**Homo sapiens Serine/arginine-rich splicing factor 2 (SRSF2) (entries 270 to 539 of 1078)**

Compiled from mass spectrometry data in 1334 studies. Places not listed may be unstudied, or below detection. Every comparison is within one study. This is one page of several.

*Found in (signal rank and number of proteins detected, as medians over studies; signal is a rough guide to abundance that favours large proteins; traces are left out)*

• keratinocytes: #510 of 4100 (6 studies, 220 to 1100)
• RH36 cells: #520 of 4300 (1 study)
• HPNE cells: #570 of 4900 (1 study)
• skin: #440 of 2900 (8 studies, middle half 270 to 940)
• medulloblastoma tumor: #740 of 8300 (1 study)
• Huh7 cells (Homo sapiens with Poliovirus): #340 of 1800 (1 study)
• liver spheroids: #630 of 5900 (1 study)
• neural retina: #230 of 810 (1 study)
• SU-DIPGXIII cells: #420 of 2600 (1 study)
• mature monocyte-derived dendritic cells: #500 of 3800 (1 study)
• epithelial cells: #440 of 2900 (1 study)
• fibroblastic foci: #370 of 2000 (2 studies, 160 to 570)
• CD34+ hematopoietic stem/progenitor cells: #690 of 7000 (1 study)
• cardiac microtissue: #470 of 3300 (1 study)
• SeAx cells: #490 of 3500 (1 study)
• EOL-1 cells: #630 of 5900 (1 study)
• TEX cells: #680 of 6800 (1 study)
• MCF-7 cells: #560 of 4600 (30 studies, middle half 290 to 1100)
• SKM-1 cells: #640 of 6000 (1 study)
• cytotrophoblast progenitor cells: #450 of 2900 (1 study)
• adipose-derived stem cells: #460 of 3100 (1 study)
• alveolar type 2 epithelial cells: #420 of 2600 (1 study)
• dentate gyrus: #580 of 4900 (1 study)
• anterior lens capsule: #620 of 5500 (1 study)
• HUVEC-CS cells: #650 of 5900 (1 study)
• aortic smooth muscle cells: #610 of 5300 (1 study)
• colorectal cancer organoids: #570 of 4600 (4 studies, 43 to 3600)
• HaCaT cells: #420 of 2500 (9 studies, middle half 380 to 630)
• SW48 cells: #500 of 3400 (1 study)
• pluripotent stem cell-derived neurons: #550 of 4100 (1 study)
• VCaP cells: #720 of 7100 (1 study)
• conventional CD4+ T cells: #470 of 3000 (1 study)
• OCI-AML3 cells: #570 of 4300 (3 studies, 240 to 1000)
• CD4+ T cells: #620 of 5200 (4 studies, 160 to 2000)
• esophageal epithelium: #430 of 2500 (1 study)
• cancer cell lines: #740 of 7300 (1 study)
• menstrual blood-derived mesenchymal stem cells: #310 of 1300 (1 study)
• SQ20B cells: #500 of 3200 (1 study)
• bronchial epithelial cells (Homo sapiens with Severe acute respiratory syndrome coronavirus 2): #640 of 5400 (1 study)
• PC-3 cells: #630 of 5200 (9 studies, middle half 430 to 990)
• mature monocyte-derived dendritic cells (Homo sapiens with human herpesvirus 1): #540 of 3800 (1 study)
• regulatory T cells: #490 of 3100 (1 study)
• HSB-2 cells: #510 of 3300 (1 study)
• iPSC-derived cardiomyocytes: #600 of 4600 (8 studies, middle half 350 to 920)
• induced pluripotent stem cells: #740 of 7000 (20 studies, middle half 360 to 1400)
• ME-1 cells: #670 of 5800 (1 study)
• medulloblastoma: #780 of 7700 (2 studies, 710 to 840)
• PEER cells: #520 of 3400 (1 study)
• SK-MEL-147 cells: #790 of 8000 (1 study)
• DLD-1 cells: #550 of 3800 (9 studies, middle half 510 to 720)
• MDA-MB-231 cells: #610 of 4600 (36 studies, middle half 370 to 890)
• NCI-H1975 cells: #660 of 5500 (2 studies, 400 to 930)
• CD3+ T cells: #500 of 3100 (1 study)
• bronchial epithelial cells (Homo sapiens with Severe acute respiratory syndrome-related coronavirus): #660 of 5400 (1 study)
• MOLM-13 cells: #690 of 5800 (3 studies, 330 to 1400)
• U-87 MG cells: #650 of 5200 (4 studies, 240 to 1400)
• monocyte-derived mature dendritic cells (Homo sapiens with Human alphaherpesvirus 2): #560 of 3900 (1 study)
• MDA-MB-435 cells: #410 of 2000 (1 study)
• epithelium overlying fibroblastic foci: #460 of 2500 (1 study)
• KYSE-270 cells: #820 of 8300 (1 study)
• lung: #510 of 3200 (8 studies, middle half 440 to 680)
• exocrine pancreas: #690 of 5800 (2 studies, 560 to 830)
• monocyte-derived mature dendritic cells: #570 of 3900 (1 study)
• MKL-1 cells (Homo sapiens with Merkel cell polyomavirus): #570 of 3900 (1 study)
• LS1034 cells: #810 of 7900 (1 study)
• monocyte-derived mature dendritic cells (Homo sapiens with Human alphaherpesvirus 1): #570 of 3900 (1 study)
• CuFi-5 cells: #560 of 3700 (1 study)
• bone marrow mesenchymal progenitor cells: #540 of 3500 (1 study)
• PSN1 cells: #880 of 8900 (1 study)
• distal colon: #370 of 1600 (1 study)
• Huh7 cells: #760 of 6500 (14 studies, middle half 370 to 1000)
• mature monocyte-derived dendritic cells (Homo sapiens with human herpesvirus 2): #580 of 3800 (1 study)
• H1688 cells: #440 of 2200 (1 study)
• proximal colon: #370 of 1600 (1 study)
• nasal epithelium ALI culture (Homo sapiens with Severe acute respiratory syndrome coronavirus 2): #620 of 4300 (1 study)
• pancreatic ductal adenocarcinoma cells: #360 of 1400 (1 study)
• BLM cells: #840 of 7700 (1 study)
• ascending colon: #450 of 2300 (1 study)
• nasal epithelium ALI culture: #630 of 4300 (1 study)
• pelvis bone marrow: #720 of 5500 (1 study)
• NT2-D1 cells: #670 of 4800 (1 study)
• NCI-H838 cells: #540 of 3100 (1 study)
• PNT1A cells: #710 of 5300 (1 study)
• colon: #640 of 4400 (7 studies, 390 to 1800)
• pancreatic islets: #670 of 4700 (3 studies, 460 to 690)
• oral squamous cell carcinoma tissue: #400 of 1700 (1 study)
• Caki-1 cells: #410 of 1700 (2 studies, 370 to 440)
• exocrine pancreas parenchyma: #490 of 2500 (1 study)
• A673 cells: #760 of 5900 (2 studies, 400 to 1100)
• OECM-1 cells: #810 of 6700 (1 study)
• MOLT-16 cells: #580 of 3400 (1 study)
• iPSC-derived macrophages: #670 of 4500 (4 studies, 570 to 960)
• MO3.13 cells: #410 of 1700 (3 studies, 250 to 790)
• WPMY-1 cells: #550 of 3100 (1 study)
• IMR-90 cells: #860 of 7500 (1 study)
• PL45 cells: #500 of 2500 (1 study)
• EA.hy926 cells: #890 of 7900 (2 studies, 160 to 1600)
• LNCaP-abl cells: #440 of 1900 (1 study)
• ERα-CALUX cells: #700 of 4700 (1 study)
• OCI-AML2 cells: #740 of 5200 (2 studies, 550 to 940)
• monocyte-derived macrophages: #730 of 5000 (8 studies, middle half 520 to 1300)
• blastocyst: #780 of 5800 (1 study)
• HFF-1 cells: #710 of 4700 (4 studies, 610 to 1600)
• SUIT-2 cells: #490 of 2300 (2 studies, 390 to 600)
• stem cell-derived cardiomyocyte aggregates: #650 of 4000 (1 study)
• RPTEC/TERT1 cells: #600 of 3300 (2 studies, 470 to 720)
• Huh-7 Lunet cells: #540 of 2700 (1 study)
• bone marrow plasma cells: #690 of 4400 (2 studies, 370 to 1000)
• breast cell lines: #500 of 2300 (1 study)
• tumor-associated macrophages: #710 of 4700 (2 studies, 210 to 1200)
• H9 embryonic stem cells: #700 of 4600 (1 study)
• LNCaP cells: #660 of 4000 (7 studies, 180 to 3400)
• JHOC-5 cells: #870 of 6900 (2 studies, 550 to 1200)
• PEO1 cells: #830 of 6300 (1 study)
• LM3 cells: #770 of 5300 (1 study)
• skin-derived mast cells: #680 of 4100 (1 study)
• LS180 cells: #1100 of 11000 (1 study)
• tumor pericytes: #790 of 5600 (1 study)
• HPAF-II cells: #650 of 3800 (2 studies, 560 to 750)
• dermal fibroblasts: #780 of 5300 (10 studies, middle half 590 to 1000)
• RPE1 cells: #590 of 3000 (5 studies, 320 to 2500)
• SK-OV-3 cells: #700 of 4400 (4 studies, 240 to 1100)
• Capan-2 cells: #520 of 2400 (3 studies, 380 to 680)
• trophoblast stem cells: #700 of 4400 (1 study)
• placenta: #480 of 2000 (2 studies, 340 to 620)
• UMRC-2 cells: #530 of 2400 (1 study)
• naive pluripotent stem cells: #700 of 4300 (1 study)
• MEG-01 cells: #920 of 7300 (2 studies, 320 to 1500)
• olfactory bulb: #630 of 3300 (1 study)
• CHME3 cells: #660 of 3800 (1 study)
• blood neutrophils: #670 of 3800 (9 studies, middle half 440 to 1000)
• mammary xenograft tumor (Homo sapiens with Mus musculus): #980 of 8100 (1 study)
• metastatic tumor: #500 of 2100 (1 study)
• bile duct: #570 of 2800 (2 studies, 110 to 1000)
• SW1990 cells: #920 of 7000 (1 study)
• thrombus: #530 of 2300 (1 study)
• terminal ileum: #430 of 1500 (1 study)
• BT-474 cells: #850 of 5800 (4 studies, 310 to 3700)
• NB4 cells: #780 of 4900 (2 studies, 560 to 990)
• tonsil: #670 of 3600 (2 studies, 370 to 960)
• trophectoderm stem cells: #610 of 3000 (1 study)
• WM989-A6-G3 cells: #190 of 280 (1 study)
• skin fibroblasts: #740 of 4400 (7 studies, 650 to 1400)
• enteroids: #890 of 6300 (1 study)
• H1792 cells: #610 of 2900 (1 study)
• MRC-5 cells: #670 of 3500 (3 studies, 480 to 3400)
• motor cortex: #620 of 3000 (1 study)
• U1 cells (Homo sapiens with Human immunodeficiency virus 1): #910 of 6400 (1 study)
• NCI-H292 cells: #510 of 2000 (1 study)
• embryonic stem cells: #880 of 6000 (6 studies, 310 to 2500)
• high-grade glioma: #670 of 3500 (2 studies, 450 to 890)
• T47D cells: #740 of 4300 (8 studies, middle half 230 to 1500)
• gastric tumor tissue: #440 of 1500 (1 study)
• OV81.2 cells: #970 of 7200 (1 study)
• carotid atherosclerotic plaque: #760 of 4400 (1 study)
• myotubes: #670 of 3500 (2 studies, 280 to 1100)
• A1847 cells: #760 of 4400 (1 study)
• primary hepatocytes: #800 of 4900 (3 studies, 630 to 1100)
• synovial fibroblasts: #730 of 4100 (2 studies, 190 to 1300)
• Caco-2 cells: #730 of 4000 (6 studies, 130 to 2800)
• H4 neuroglioma cells: #680 of 3500 (1 study)
• NUGC cells: #550 of 2200 (1 study)
• HBEC3-KT cells: #800 of 4600 (1 study)
• iPSC-derived cortical neurons: #860 of 5500 (2 studies, 160 to 1600)
• HFE cells: #480 of 1700 (1 study)
• AsPC-1 cells: #740 of 4000 (3 studies, 640 to 960)
• BEAS-2B cells: #590 of 2500 (3 studies, 220 to 1500)
• BPH1 cells: #470 of 1600 (1 study)
• thoracic aorta: #980 of 6800 (1 study)
• podocytes: #610 of 2700 (2 studies, 520 to 710)
• iPSC-derived cardiomyocyte differentiation culture: #790 of 4400 (1 study)
• granulosa cells: #660 of 3100 (2 studies, 260 to 1100)
• embryoid bodies: #1000 of 7200 (1 study)
• circulating osteoprogenitor cells: #640 of 2900 (1 study)
• KM12L4a cells: #900 of 5600 (1 study)
• Hs 766T cells: #590 of 2400 (2 studies, 450 to 730)
• hepatic stellate cells: #960 of 6400 (1 study)
• meibomian gland carcinoma cells: #740 of 3800 (1 study)
• MKN cells: #570 of 2200 (1 study)
• vertebra bone marrow: #890 of 5400 (1 study)
• MDA-MB-415 cells: #770 of 4000 (1 study)
• Kasumi-1 cells: #820 of 4500 (3 studies, 520 to 900)
• low-grade serous ovarian cancer cells: #710 of 3400 (1 study)
• IGROV1 cells: #880 of 5200 (1 study)
• tubulointerstitium: #440 of 1300 (1 study)
• U937 cells: #900 of 5400 (6 studies, 280 to 3600)
• A549 cells (Homo sapiens with Human adenovirus C serotype 5): #920 of 5600 (1 study)
• induced neurons: #950 of 5900 (5 studies, 150 to 1700)
• HFF-1 cells (Homo sapiens with Human betaherpesvirus 5): #880 of 5100 (1 study)
• UM-UC-3 cells: #890 of 5200 (1 study)
• pancreas: #740 of 3600 (6 studies, 140 to 970)
• perirhinal cortex: #870 of 4900 (1 study)
• CFPAC-1 cells: #580 of 2200 (2 studies, 410 to 760)
• N/TERT keratinocytes: #860 of 4700 (1 study)
• HSMM-C3 cells: #800 of 4100 (1 study)
• iPSC-derived myoblasts: #950 of 5700 (1 study)
• NCM460 cells: #460 of 1300 (1 study)
• 92-1 cells: #680 of 2900 (1 study)
• colorectal tumor: #800 of 4000 (5 studies, 330 to 1200)
• lentoid bodies: #1200 of 8700 (1 study)
• HFF-1 cells (Homo sapiens with Monkeypox virus): #700 of 3000 (1 study)
• temporal cortex: #930 of 5300 (1 study)
• neutrophils: #710 of 3100 (4 studies, 360 to 1800)
• prostate tumor xenograft: #500 of 1500 (1 study)
• testicular peritubular cells: #440 of 1200 (1 study)
• subcutaneous adipose tissue: #770 of 3600 (2 studies, 720 to 820)
• PeTa cells: #780 of 3700 (1 study)
• ovarian carcinoma: #860 of 4400 (1 study)
• DAOY cells: #1000 of 5900 (2 studies, 260 to 1800)
• UPMD2 cells: #740 of 3200 (1 study)
• epidermal keratinocytes: #770 of 3400 (2 studies, 200 to 1300)
• visceral adipose tissue: #530 of 1600 (1 study)
• frontal cortex: #1000 of 5500 (2 studies, 320 to 1700)
• U251 cells: #990 of 5400 (3 studies, 330 to 1100)
• HPAC cells: #660 of 2400 (3 studies, 370 to 1500)
• heart: #880 of 4200 (3 studies, 820 to 1600)
• left ventricle myocardium: #730 of 2800 (1 study)
• foreskin fibroblasts: #750 of 3000 (3 studies, 730 to 2100)
• myocardium: #730 of 2800 (1 study)
• epidermis of skin equivalent: #830 of 3700 (1 study)
• HPDE cells: #690 of 2500 (1 study)
• bone marrow mesenchymal stromal cells: #960 of 4800 (2 studies, 730 to 1200)
• jejunal enteroids: #1100 of 6700 (1 study)
• midbrain organoids: #1100 of 6300 (1 study)
• outer annulus fibrosus: #540 of 1500 (1 study)
• MUTZ-3 cells: #900 of 4200 (1 study)
• H226 cells: #780 of 3100 (1 study)
• metastatic pancreatic ductal adenocarcinoma tumor: #1200 of 7000 (1 study)
• SaOS-2 cells: #1000 of 5400 (2 studies, 740 to 1300)
• peripheral blood mononuclear cells: #1100 of 5900 (5 studies, 180 to 2300)
• ARPE-19 cells: #1100 of 6600 (2 studies, 680 to 1600)
• SUIT-2.028 cells: #590 of 1700 (1 study)
• WM-266-4 cells: #700 of 2500 (1 study)
• stratum corneum: #850 of 3500 (1 study)
• MelJuSo cells: #1000 of 5000 (2 studies, 620 to 1400)
• pancreatic cancer cell lines: #850 of 3500 (1 study)
• gastric tumor stroma: #560 of 1500 (1 study)
• glioblastoma primary cells: #810 of 3200 (1 study)
• C-28/I2 cells: #890 of 3800 (1 study)
• macrophages: #870 of 3600 (2 studies, 360 to 1400)
• bronchial epithelial cells: #880 of 3700 (3 studies, 470 to 1300)
• kidney endothelial cells: #1300 of 8500 (1 study)
• low-grade serous ovarian carcinoma cell lines: #1100 of 5500 (1 study)
• Caki-2 cells: #440 of 910 (1 study)
• limbal epithelial stem cells: #950 of 4100 (1 study)
• kidney tubular epithelial cells: #1400 of 9200 (1 study)
• HCCLM3 cells: #1100 of 5800 (1 study)
• 3D bone model: #870 of 3300 (1 study)
• H292 cells: #620 of 1700 (1 study)
• peripheral blood leukocytes: #960 of 4100 (1 study)
• mesenchymal stem cells: #1200 of 6800 (3 studies, 1000 to 2800)
• meninges: #840 of 3100 (1 study)
• A-498 cells: #1300 of 7400 (1 study)
• cortical organoids: #1100 of 4800 (5 studies, 300 to 1400)
• brain endothelial cells: #1400 of 8500 (1 study)
• NCI-H2030 cells: #1200 of 5600 (2 studies, 620 to 1700)
• liver endothelial cells: #1400 of 8400 (1 study)
• tumor: #1200 of 6200 (1 study)
• germinal vesicle oocytes: #1200 of 6000 (1 study)
• colon submucosa/wall: #850 of 3000 (1 study)
• A549 cells (Homo sapiens with Severe acute respiratory syndrome coronavirus 2): #980 of 4100 (4 studies, 480 to 2600)
• OKF6/TERT1 cells: #1000 of 4100 (1 study)
• microglia: #1300 of 7200 (1 study)
• pancreatic duct-like organoids: #1100 of 5200 (2 studies, 820 to 1400)
• SW480 and SW620 cells: #950 of 3700 (1 study)
• endothelial cells: #810 of 2700 (2 studies, 86 to 1500)
• interventricular septum: #1200 of 5400 (1 study)
• AML blasts: #1200 of 5800 (2 studies, 460 to 1900)
• adrenal gland: #1300 of 6900 (2 studies, 910 to 1700)
• LN-229 cells: #850 of 2900 (1 study)